Uncharacterized protein (23687450), Aedes aegypti

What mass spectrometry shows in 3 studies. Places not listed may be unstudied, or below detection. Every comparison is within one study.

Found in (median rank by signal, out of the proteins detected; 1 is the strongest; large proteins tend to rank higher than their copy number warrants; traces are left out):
Aag-2 cells (Aedes aegypti with Chikungunya virus) [no. 170 of 1300 (1 study)]
Aag-2 cells [no. 190 of 1400 (1 study)]
midgut [no. 1000 of 2900 (1 study)]
testis (Aedes aegypti with Wolbachia pipientis) [no. 1200 of 2400 (1 study)]

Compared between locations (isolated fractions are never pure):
early embryo vs testis [Aedes aegypti]: quantified only in testis (n=3)